Pleurotus ostreatus PLEOSDRAFT_1093407, MFS domain-containing protein

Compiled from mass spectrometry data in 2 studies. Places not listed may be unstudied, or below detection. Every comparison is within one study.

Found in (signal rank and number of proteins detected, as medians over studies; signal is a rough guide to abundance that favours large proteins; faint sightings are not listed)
• cultured cells | no. 1800 of 3900 (1 study)

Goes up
• xylose only vs glucose only as carbon source, in Pleurotus ostreatus mycelium grown in submerged culture: 4.4x (n=2)
• 30% glucose/70% xylose vs glucose only as carbon source, in Pleurotus ostreatus mycelium grown in submerged culture: 1.7x (n=2)